## DEET

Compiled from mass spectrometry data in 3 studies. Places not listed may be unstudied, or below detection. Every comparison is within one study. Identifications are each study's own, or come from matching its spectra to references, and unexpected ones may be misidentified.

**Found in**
- clear cell renal cell carcinoma (Homo sapiens): 1 study
- kidney (Homo sapiens): 1 study
- coastal seawater (microbial community): 1 study

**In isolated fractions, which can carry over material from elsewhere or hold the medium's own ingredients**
- coral reef seawater, dissolved organic matter (microbial community): 1 study